Schizosaccharomyces pombe Zinc finger protein bud20 (bud20)

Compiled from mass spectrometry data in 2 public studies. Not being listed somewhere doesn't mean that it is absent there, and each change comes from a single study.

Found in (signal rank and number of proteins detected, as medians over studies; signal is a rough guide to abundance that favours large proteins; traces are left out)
- cultured cells: no. 2300 of 3600 (1 study)

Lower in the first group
- phosphate-free medium for 4 h vs before starvation, in Schizosaccharomyces pombe whole-cell lysates: 2.6-fold
- phosphate-free medium for 8 h vs before starvation, in Schizosaccharomyces pombe whole-cell lysates: 4.1-fold
- phosphate-free medium for 12 h vs before starvation, in Schizosaccharomyces pombe whole-cell lysates: 3.5-fold
- phosphate-free medium for 24 h vs before starvation, in Schizosaccharomyces pombe whole-cell lysates: 2.9-fold